RPS13, Small ribosomal subunit protein uS15 in Bos taurus

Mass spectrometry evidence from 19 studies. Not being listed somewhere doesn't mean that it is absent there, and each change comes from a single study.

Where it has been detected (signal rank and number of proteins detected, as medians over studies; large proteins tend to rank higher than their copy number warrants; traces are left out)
- myoblasts [#76 of 4800 (1 study)]
- submandibular gland [#180 of 3100 (1 study)]
- soft palate epithelial cells (Bos taurus with Foot-and-mouth disease virus) [#160 of 2400 (1 study)]
- cumulus cells [#200 of 2100 (1 study)]
- endometrial epithelial cells [#260 of 1700 (1 study)]
- blastocyst [#300 of 2200 (2 studies, 130 to 480)]
- granulosa cells [#430 of 4100 (1 study)]
- anterior pituitary [#480 of 3800 (1 study)]
- MDBK cells (Bos taurus with Caprine alphaherpesvirus 1) [#460 of 3100 (1 study)]
- MDBK cells [#470 of 3100 (1 study)]
- peripheral blood lymphocytes [#410 of 1900 (1 study)]
- testis [#630 of 4400 (1 study)]
- kidney [#1000 of 5200 (1 study)]
- rumen epithelium [#830 of 3000 (1 study)]
- milk somatic cells [#720 of 1500 (1 study)]
- corpus luteum [#1200 of 1700 (1 study)]

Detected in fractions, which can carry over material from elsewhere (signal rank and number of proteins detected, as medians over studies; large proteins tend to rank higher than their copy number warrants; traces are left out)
- blood serum, filter-retained particles [#180 of 1100 (1 study)]
- uterine fluid, extracellular vesicles [#290 of 2100 (1 study)]

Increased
- pregnancy month >7 vs month 1-2 — corpus luteum of German Fleckvieh dairy cows — 1.6× (n=8)

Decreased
- conventional differentiation medium vs undifferentiated myoblasts in myoblast medium — primary bovine myoblast lines derived from skeletal muscle and expanded in culture — 1.8× (n=2)

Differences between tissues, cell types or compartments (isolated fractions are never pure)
- outer cortex region 1 vs outer cortex region 2 — insoluble fraction of lens cortex fiber cells from bovine lenses — 2.7× higher (n=4)
- outer cortex region 1 vs outer cortex region 2 — soluble fraction of lens cortex fiber cells from bovine lenses — 3.3× higher (n=4)